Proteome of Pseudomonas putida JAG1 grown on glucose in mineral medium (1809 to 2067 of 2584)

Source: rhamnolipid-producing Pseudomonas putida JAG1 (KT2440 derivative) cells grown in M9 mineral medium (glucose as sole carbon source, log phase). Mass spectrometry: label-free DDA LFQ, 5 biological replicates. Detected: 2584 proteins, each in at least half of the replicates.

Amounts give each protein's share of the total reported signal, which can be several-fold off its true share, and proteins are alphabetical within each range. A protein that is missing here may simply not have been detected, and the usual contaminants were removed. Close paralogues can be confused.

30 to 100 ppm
symbol	accession	name
aacs	Q88IC8	Acetoacetyl-coenzyme A synthetase
adhB	Q88GU4	Alcohol dehydrogenase cytochrome c subunit
amaD	Q88GX1	D-lysine oxidase
amiD	Q88RJ9	N-acetylmuramoyl-L-alanine amidase
apaH	Q88QT8	Bis(5'-nucleosyl)-tetraphosphatase, symmetrical
aroP-II	Q88EG8	Aromatic amino acid transport protein AroP
betI	A0A140FWS5	HTH-type transcriptional regulator BetI
bglX	Q88N13	beta-glucosidase
cadA-II	Q88QA8	Cadmium translocating P-type ATPase
calA	Q88K65	Coniferyl alcohol dehydrogenase
cmaX	Q88L50	CmaX protein
cmoB	Q88MX8	tRNA U34 carboxymethyltransferase
cobH	Q88DJ7	Precorrin-8X methylmutase
cobI	Q88DJ8	Precorrin-2 C(20)-methyltransferase
cti	Q88KB4	Esterified fatty acid cis/trans isomerase
curA	Q88K17	NADPH-dependent curcumin/dihydrocurcumin reductase
cyaY	Q88CF6	Iron-sulfur cluster assembly protein CyaY
cysU	Q88CL0	Sulfate transport system permease protein CysT
cysZ	Q88PR3	Sulfate transporter CysZ
dgcA	Q88R24	Dimethylglycine dehydrogenase subunit
dppF	Q88PH2	Dipeptide ABC transporter, binding subunit
dtd	Q88D02	D-aminoacyl-tRNA deacylase
envZ	Q88R86	histidine kinase
fau	Q88CH8	5-formyltetrahydrofolate cyclo-ligase
flgE	Q88ER5	Flagellar hook protein FlgE
flgK	Q88ES2	Flagellar hook-associated protein 1
flgL	Q88ES3	Flagellar hook-associated protein FlgL
folE2	Q88JY1	GTP cyclohydrolase 1 2
frmC	Q88MF4	S-formylglutathione hydrolase
ftsQ	Q88N73	Cell division protein FtsQ
gstA	Q88NP5	Protein GstA
hisM	Q88EH9	Histidine/lysine/arginine/ornithine transport system permease protein HisM
hmgR	Q88E46	Hmg transcriptional repressor
hrpB	Q88DQ1	ATP-dependent helicase HrpB
hsdS	Q88DS7	Type I restriction-modification system, S subunit
hslR	Q88R83	Heat shock protein 15
htrB	Q88M40	Lipid A biosynthesis acyltransferase
hutI	Q88CZ9	Imidazolonepropionase
kup	Q88NK7	Probable potassium transport system protein Kup
livF-II	Q88DG2	High-affinity branched-chain amino acid transport ATP-binding protein
lnt	Q88DN4	Apolipoprotein N-acyltransferase
lpxB	Q88MG7	Lipid-A-disaccharide synthase
mazG	Q88MB7	Modified nucleoside triphosphate pyrophosphohydrolase
metR-I	Q88NZ0	HTH-type transcriptional regulator MetR
mexB	Q88HA4	Efflux pump membrane transporter
mexT	Q88J23	Transcriptional regulator MexT
miaE	Q88KV1	tRNA 2-(methylsulfanyl)-N(6)-isopentenyladenosine(37) hydroxylase
mltB	Q88DM0	Membrane-bound lytic murein transglycosylase B
mltF	Q88P17	Membrane-bound lytic murein transglycosylase F
modA	Q88G97	Molybdate-binding periplasmic protein
modR	Q88QX4	Molybdate transport regulator
mrcB	Q88DY5	Penicillin-binding protein 1B
murB	Q88LM5	UDP-N-acetylenolpyruvoylglucosamine reductase
nhaB	Q88FQ6	Na(+)/H(+) antiporter NhaB
nhaP	Q88D53	NhaP-type Na+/H+ and K+/H+ antiporters
nnrD	Q88DC8	ADP-dependent (S)-NAD(P)H-hydrate dehydratase
nudL	Q88MW5	NUDIX hydrolase with low 3-phosphohydroxypyruvate phosphatase activity
opdT-I	Q88RT3	Tyrosine-specific outer membrane porin D
oprB-III	Q88GZ5	Carbohydrate-selective porin
pcaB	Q88N37	3-carboxy-cis,cis-muconate cycloisomerase
pdxY	Q88C26	Pyridoxal kinase PdxY
pgsA	Q88FJ8	CDP-diacylglycerol--glycerol-3-phosphate 3-phosphatidyltransferase
phr	Q88PV9	Deoxyribodipyrimidine photolyase
ppgL	Q88LB4	L-alpha-hydroxyglutaric acid gamma-lactonase
PP_0052	Q88RS7	Beta-lactamase domain protein, putative hydrolase
PP_0120	Q88RK9	High-affinity zinc uptake system protein ZnuA
PP_0179	Q88RF1	Efflux transporter
PP_0215	Q88RB8	Response regulator
PP_0281	Q88R53	Amino acid ABC transporter, permease protein
PP_0333	Q88R01	Putative ATP-dependent zinc protease domain-containing protein
PP_0334	Q88R00	Transposase
PP_0346	Q88QY8	Heptose kinase WapQ
PP_0375	Q88QV9	Prolyl oligopeptidase family protein
PP_0435	Q88QQ3	Peptidase, M23/M37 family
PP_0521	Q88QH2	Solute-binding protein family 3/N-terminal domain-containing protein
PP_0582	Q88QB2	Thiolase family protein
PP_0707	Q88PZ1	Membrane protein
PP_0738	Q88PW0	Short-chain dehydrogenase
PP_0768	Q88PT0	Response regulator/TPR domain protein
PP_0903	Q88PE7	Methyltransferase domain-containing protein
PP_0938	Q88PB2	TIGR02099 family protein
PP_1006	Q88P47	Outer membrane heme receptor
PP_1026	Q88P27	Peptidase, M23/M37 family
PP_1067	Q88NY6	histidine kinase
PP_1104	Q88NV0	AotO-related protein
PP_1110	Q88NU4	serine O-acetyltransferase
PP_1118	Q88NT6	Recombinase-related protein
PP_1119	Q88NT5	UPF0225 protein PP_1119
PP_1191	Q88NL6	Dual-specificity RNA pseudouridine synthase RluF
PP_1262	Q88NF0	LysR family transcriptional regulator
PP_1451	Q88MW7	L,D-TPase catalytic domain-containing protein
PP_1491	Q88MS7	CheW domain protein
PP_1492	Q88MS6	histidine kinase
PP_1523	Q88MP7	Phage protein
PP_1700	Q88M74	Acyltransferase
PP_1759	Q88M16	DSBA-like thioredoxin domain-containing protein
PP_1778	Q88LZ8	Transport permease protein
PP_1849	Q88LS9	Uncharacterized protein
PP_1941	Q88LJ1	HTH tetR-type domain-containing protein
PP_1970	Q88LG3	Lipoprotein
PP_1983	Q88LF0	PAS/PAC/GAF sensor-containing diguanylate cyclase/phosphodiesterase
PP_2003	Q88LD2	Lipoprotein
PP_2015	Q88LC0	DUF1315 family protein
PP_2016	Q88LB9	DUF2797 domain-containing protein
PP_2019	Q88LB6	Multidrug efflux transporter, RND family
PP_2053	Q88L82	DUF3144 domain-containing protein
PP_2103	Q88L32	Uncharacterized protein
PP_2159	Q88KY0	Copper-binding protein, plastocyanin/azurin family
PP_2195	Q88KU4	Putrescine-binding periplasmic protein
PP_2264	Q88KM6	Sugar ABC transporter, periplasmic sugar-binding protein
PP_2305	Q88KI5	PNPLA domain-containing protein
PP_2347	Q88KE3	DNA-binding response regulator
PP_2361	Q88KC9	Chaperone protein
PP_2403	Q88K88	Chemotaxis protein CheY
PP_2424	Q88K67	RNA 2,3-cyclic phosphodiesterase
PP_2445	Q88K47	TerC family protein
PP_2540	Q88JV7	Oxidoreductase, short-chain dehydrogenase/reductase family
PP_2683	Q88JG6	histidine kinase
PP_2884	Q88IW5	XRE family transcriptional regulator
PP_2893	Q88IV6	Translocation/assembly module TamB
PP_2930	Q88IR9	L-serine dehydratase
PP_2989	Q88IL0	Oxidoreductase, short chain dehydrogenase/reductase family
PP_3067	Q88ID2	PIN like domain-containing protein
PP_3105	Q88I94	Uncharacterized protein
PP_3135	Q88I66	Glycosyl transferase
PP_3141	Q88I60	Glycosyl transferase, WecB/TagA/CpsF family
PP_3177	Q88I25	CdaR family transcriptional regulator
PP_3254	Q88HU9	Nucleosidase
PP_3359	Q88HJ7	Hydroxycinnamic acid degradation regulator
PP_3361	Q88HJ5	Aminotransferase
PP_3364	Q88HJ2	histidine kinase
PP_3393	Q88HG5	CAIB/BAIF family protein
PP_3527	Q88H38	Transcriptional regulator, TetR family
PP_3582	Q88GY3	RND efflux transporter, outer membrane protein
PP_3592	Q88GX5	Transcriptional regulator, RpiR family
PP_3602	Q88GW5	2,5-dioxovalerate dehydrogenase
PP_3651	Q88GR7	histidine kinase
PP_3758	Q88GG6	histidine kinase
PP_3834	Q88G91	non-specific serine/threonine protein kinase
PP_3835	Q88G90	histidine kinase
PP_3896	Q88G30	Transcriptional regulator, Cro/CI family
PP_3989	Q88FU3	DNA (cytosine-5-)-methyltransferase
PP_4040	Q88FP9	Enzyme of the glyoxalase family
PP_4063	Q88FM6	Long-chain-fatty-acid-CoA ligase
PP_4091	Q88FK3	Transposase
PP_4107	Q88FI8	Transcriptional regulator, LysR family
PP_4143	Q88FF4	Methyltransferase type 11 domain-containing protein
PP_4177	Q88FC1	Pirin family protein
PP_4232	Q88F66	Cytochrome c family protein
PP_4249	Q88F50	KANL3/Tex30 alpha/beta hydrolase-like domain-containing protein
PP_4268	Q88F31	Nucleoid-associated protein PP_4268
PP_4314	Q88EY6	CENP-V/GFA domain-containing protein
PP_4334	Q88EW8	ParA family protein
PP_4362	Q88EU1	HPt domain-containing protein
PP_4364	Q88ET9	Anti-sigma F factor antagonist
PP_4377	Q88ES6	Flagellin FlaG
PP_4398	Q88EQ5	Major facilitator family transporter
PP_4405	Q88EP8	diguanylate cyclase
PP_4435	Q88EL9	RidA family protein
PP_4460	Q88EK2	Transcriptional regulator, LysR family
PP_4470	Q88EJ2	Transcriptional regulator (Arc domain-containing)
PP_4508	Q88EF7	Transcriptional regulator, AraC family
PP_4535	Q88ED0	DUF3732 domain-containing protein
PP_4542	Q88EC4	ABC transporter, ATP-binding protein/permease protein
PP_4556	Q88EB0	SnoaL-like domain-containing protein
PP_4580	Q88E86	DUF2937 family protein
PP_4582	Q88E84	MFS transporter
PP_4589	Q88E77	D-isomer specific 2-hydroxyacid dehydrogenase family protein
PP_4601	Q88E66	Transcriptional regulator, LysR family
PP_4637	Q88E31	5-methyltetrahydropteroyltriglutamate-homocysteine S-methyltransferase family protein
PP_4665	Q88E03	(S)-ureidoglycine aminohydrolase cupin domain-containing protein
PP_4761	Q88DR2	Hydrolase, haloacid dehalogenase-like family
PP_4765	Q88DQ8	NAD(FAD)-utilizing dehydrogenase
PP_4770	Q88DQ3	DUF2076 domain-containing protein
PP_4780	Q88DP4	Acyl-CoA dehydrogenase
PP_4813	Q88DL2	PAP2 family protein/DedA family protein
PP_4824	Q88DK1	histidine kinase
PP_4856	Q88DG9	Bacterioferritin
PP_4872	Q88DF3	UPF0313 protein PP_4872
PP_4887	Q88DE0	DUF2867 domain-containing protein
PP_4916	Q88DB1	Esterase
PP_5023	Q88D06	Amino acid ABC transporter, permease protein
PP_5034	Q88CZ5	Uncharacterized 21.2 kDa protein in hutC 3'region
PP_5057	Q88CX3	Peptidase, M23/M37 family
PP_5160	Q88CM0	DUF2059 domain-containing protein
PP_5175	Q88CK5	HlyD family secretion protein
PP_5212	Q88CG9	Oxidoreductase, iron-sulfur-binding
PP_5232	Q88CE9	Transcriptional regulator SutA RNAP-binding domain-containing protein
PP_5253	Q88CC8	Arylesterase
PP_5279	Q88CA2	(S)-ureidoglycine aminohydrolase cupin domain-containing protein
PP_5305	Q88C78	Epimerase/dehydratase-related protein
PP_5312	Q88C71	Helicase
PP_5327	Q88C56	Phosphate transport system permease protein PstA
PP_5330	Q88C53	Major facilitator family transporter
PP_5331	Q88C52	Long-chain acyl-CoA thioester hydrolase
PP_5344	Q88C39	Acetyltransferase
PP_5376	Q88C07	DUF2790 domain-containing protein
PP_5401	Q88BY6	PIN domain-containing protein
PP_5439	A0A140FVY3	Uncharacterized protein
PP_5455	A0A140FW05	Peptidase M15A C-terminal domain-containing protein
PP_5482	A0A140FW36	Uncharacterized protein
PP_5516	A0A140FW71	Uncharacterized protein
PP_5550	A0A140FWA3	DUF4325 domain-containing protein
prmC	Q88PW4	Release factor glutamine methyltransferase
prpE	Q88KD9	Propionyl-CoA synthetase
pssA	Q88GQ4	CDP-diacylglycerol--serine O-phosphatidyltransferase
pstB1	Q88JJ0	Phosphate import ATP-binding protein PstB 1
pucM	Q88F14	5-hydroxyisourate hydrolase
putP	Q88D81	Sodium/proline symporter
puuB	Q88K44	Gamma-glutamylputrescine oxidase
pvdY	Q88F54	Hydroxyproline acetylase
queE	Q88NI4	7-carboxy-7-deazaguanine synthase
rarA	Q88FT0	Replication-associated recombination protein A
rbbA	Q88CH4	Ribosome-associated ATPase
rbsK	Q88K34	Ribokinase
recJ	Q88MU1	Single-stranded-DNA-specific exonuclease RecJ
rimI	Q88Q01	[Ribosomal protein bS18]-alanine N-acetyltransferase
rluA	A0A140FW29	Pseudouridine synthase
rmlC	Q88R69	dTDP-4-dehydrorhamnose 3,5-epimerase
rnhA	Q88FF5	Ribonuclease HI
rnpA	P0A167	Ribonuclease P protein component
rsgA	Q88DC4	Small ribosomal subunit biogenesis GTPase RsgA
rsmC	Q88PT7	Ribosomal RNA small subunit methyltransferase C
rsmJ	Q88MQ7	Ribosomal RNA small subunit methyltransferase J
sahR	Q88D61	Transcriptional regulator of methionine metabolism
sbcC	Q88LB1	Exonuclease SbcC
selD	P59392	Selenide, water dikinase
soxA	Q88R09	Sarcosine oxidase subunit alpha
soxB	Q88R11	Sarcosine oxidase subunit beta
spuG	Q88CK2	Spermidine/putrescine ABC transporter-inner membrane subunit
stcD	Q88DS0	N-methylproline demethylase
tolA	Q88NI6	Colicin S4 and filamentous phage transport system
trmD	Q88MV4	tRNA (guanine-N(1)-)-methyltransferase
truA	A0A140FW51	tRNA pseudouridine synthase A
tusD	Q88FT9	Sulfur transfer protein complex, TusD subunit
ubiA	Q88C65	4-hydroxybenzoate octaprenyltransferase
ubiH	Q88CI2	2-octaprenyl-6-methoxyphenyl hydroxylase
ubiJ	Q88D16	Ubiquinone biosynthesis accessory factor UbiJ
uhpA	Q88QS8	DNA-binding response regulator UhpA
uvrC	Q88FJ7	UvrABC system protein C
waaA	Q88D99	3-deoxy-D-manno-octulosonic acid transferase
waaC	Q88QZ2	Lipopolysaccharide heptosyltransferase 1
waaP	Q88QZ0	Lipopolysaccharide core heptose(I) kinase
yafJ	Q88E85	Amidotransferase
ybgI	Q88NB0	Metal-binding hydrolase-oxidase enzyme
ybhD	Q88L81	DNA-binding transcriptional regulator
yccA	Q88FU2	Substrate or modulator of FtsH-mediated proteolysis
yceG	Q88LL2	Endolytic murein transglycosylase
ydiU	Q88CW2	Protein nucleotidyltransferase YdiU
yedI	Q88F06	Conserved inner membrane protein
yegH	Q88HC3	Transporter
yfcH	Q88PV5	Conserved protein with NAD(P)-binding Rossmann-fold domain
yffB	Q88MP0	Glutathione-dependent thiol reductase
yfiH	Q88Q72	Purine nucleoside phosphorylase
ygdQ	Q88RI3	Transport protein
yggW	Q88CS9	Heme chaperone HemW
yhjE	Q88MW0	Inner membrane metabolite transport protein YhjE
zwf	Q88C32	Glucose-6-phosphate 1-dehydrogenase
zwfB	Q88FP7	Glucose-6-phosphate 1-dehydrogenase